**PBANKA_0931100 conserved protein, unknown function, Plasmodium berghei**

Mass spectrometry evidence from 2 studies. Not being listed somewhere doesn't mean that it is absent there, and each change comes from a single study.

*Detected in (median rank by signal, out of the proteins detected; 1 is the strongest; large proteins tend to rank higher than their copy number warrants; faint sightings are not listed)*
  zygotes — #190 of 1200 (1 study)
  salivary gland (Anopheles gambiae with Plasmodium berghei) — #1600 of 3000 (1 study)

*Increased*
  Plasmodium berghei infection vs uninfected [salivary glands of adult female Anopheles gambiae mosquitoes]: quantified only in P. berghei infected (n=3)